# Gallus gallus Pyruvate carboxylase (PYC)

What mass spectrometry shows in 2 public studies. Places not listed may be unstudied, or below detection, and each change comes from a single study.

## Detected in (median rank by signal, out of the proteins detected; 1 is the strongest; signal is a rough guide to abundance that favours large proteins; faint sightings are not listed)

* breast muscle | no. 590 of 1300 (1 study)
* chondrogenic micromass culture | no. 1900 of 5900 (1 study)

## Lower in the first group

* chondrogenic micromass cultures from chicken embryonic limb bud chondroprogenitor cells | day 15 vs day 1 of chondrogenic culture | 1.5x (n=3)
* chondrogenic micromass cultures from chicken embryonic limb bud chondroprogenitor cells | day 6 vs day 1 of chondrogenic culture | 2.4x (n=3)